# Toxoplasma gondii TGGT1_232440 (Brf1p family coiled coil protein)

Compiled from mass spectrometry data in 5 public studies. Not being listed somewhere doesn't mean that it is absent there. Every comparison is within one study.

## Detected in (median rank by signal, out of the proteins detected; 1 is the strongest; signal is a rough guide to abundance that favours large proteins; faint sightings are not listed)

* tachyzoites — rank 220 of 4400 (3 studies, 210 to 240)
* cultured cells — rank 220 of 2600 (1 study)

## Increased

* cultured human cells | Toxoplasma gondii infection vs uninfected | quantified only in infected (n=6)